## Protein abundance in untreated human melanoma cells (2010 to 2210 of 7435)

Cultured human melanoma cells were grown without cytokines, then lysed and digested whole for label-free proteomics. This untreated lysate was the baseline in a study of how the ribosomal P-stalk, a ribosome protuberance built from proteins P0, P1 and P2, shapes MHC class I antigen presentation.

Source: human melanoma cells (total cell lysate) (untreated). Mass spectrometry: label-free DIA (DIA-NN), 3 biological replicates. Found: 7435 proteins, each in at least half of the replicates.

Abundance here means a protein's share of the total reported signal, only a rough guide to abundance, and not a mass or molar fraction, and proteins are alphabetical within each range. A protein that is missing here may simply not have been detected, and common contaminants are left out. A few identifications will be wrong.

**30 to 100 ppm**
* AASS
* ABHD10
* ACAD9
* ACOX1
* ACSS1
* ADAM10
* AGAP3
* AGL
* AKAP9
* ARHGDIB
* ARSB
* ATPAF1
* BACE2
* BAG2
* BRAT1
* C12orf57
* CAB39
* CASP1
* CC2D1B
* CD2AP
* CDC16
* CDC27
* CDC42EP4
* CDK1
* CDK6
* CDKN1A
* CHMP5
* CISD2
* CKAP4
* CLIC6
* CNPY3
* CORO7
* CPSF3
* CRELD2
* CUL5
* CWF19L1
* DAB2
* DHFR
* DHRS4
* DHRS7
* DHX36
* DIS3L2
* DLG1
* DUSP12
* DUSP4
* ELP1
* ENOPH1
* EPS15L1
* ERCC3
* ESYT1
* EXOSC3
* FAHD2B/FAHD2A
* FBXL18
* FNTA
* FOXK2
* FTSJ1
* GALK2
* GAMT
* GAS7
* GATAD2A
* GIT1
* GLA
* GRHPR
* GTF2E2
* GTF3C3
* GULP1
* HGH1
* HLA-DRA
* HMBS
* HMGA1
* HMGB3
* HNRNPLL
* HSF1
* IDH3G
* IGFBP7
* INTS11
* IRF2BP2
* ITM2C
* JMJD6
* KHDRBS3
* KIF4A
* KLC1
* LIG4
* LPP
* LRRC40
* LTN1
* LZTS1
* MAD1L1
* MCMBP
* MET
* METTL3
* MFSD1
* MICAL3
* MINDY1
* MON2
* MPHOSPH8
* MVK
* MYH14
* NAA25
* NAB2
* NAPA
* NDE1
* NEDD4L
* NELFB
* NF1
* NF2
* NLE1
* NOB1
* NOL3
* NOP16
* NOP56
* NT5DC3
* NUCB2
* NUDT1
* NUP188
* OGDH
* OSGEP
* PALLD
* PARVA
* PCYOX1
* PHLDA2
* PIK3R4
* PIN1
* PNPT1
* POGLUT1
* POLA1
* POLE3
* POLR2A
* POLR2B
* POLR2C
* PPA2
* PPM1A
* PPP1R8
* PPP4R3A
* PQBP1
* PRPF3
* PRPF40A
* PSIP1
* PUM1
* RAB10
* RAB13
* RAB5A
* RABGGTA
* RAD1
* RAD21
* RBM25
* RBM8A
* RDH11
* RER1
* RIPOR1
* RMDN1
* RNPS1
* RTN3
* SAP18
* SBNO1
* SCLY
* SDAD1
* SEC11A
* SEC24A
* SEPTIN10
* SERPINB8
* SGSH
* SH3GLB2
* SLC25A3
* SMAP1
* SMARCD2
* SNRPA
* SNX30
* SNX9
* SORD
* SPCS2
* SPCS3
* SRGAP2
* SSRP1
* SSU72
* STAMBP
* STAT2
* STX17
* SUMF1
* SYAP1
* TAPBP
* TBC1D23
* TBC1D4
* TBRG4
* TMA16
* TMED7
* TMEM59
* TMEM97
* TRAPPC1
* TRIM33
* TSPY2/TSPY3/TSPY4/…
* TUBGCP3
* USP19
* USP22
* USP47
* VPS13C
* VPS16
* VPS45
* VRK1
* WASHC5
* ZNF638